Title: atpF (ATP synthase subunit b), Acinetobacter baumannii

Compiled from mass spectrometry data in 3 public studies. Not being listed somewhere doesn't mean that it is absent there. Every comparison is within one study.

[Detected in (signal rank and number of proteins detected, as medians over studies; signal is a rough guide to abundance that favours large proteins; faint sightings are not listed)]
* cultured cells: #69 of 1800 (3 studies, 61 to 220)

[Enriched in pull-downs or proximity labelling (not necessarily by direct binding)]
* avidin pull-downs from Acinetobacter baumannii ATCC 19606 cells; XP probe pull-down vs DMSO without probe: 2x (n=3)
* avidin pull-downs from membrane fraction of Acinetobacter baumannii ATCC 19606 cells; XPP probe vs DMSO, UV irradiated, membranes: 2.3x (n=4)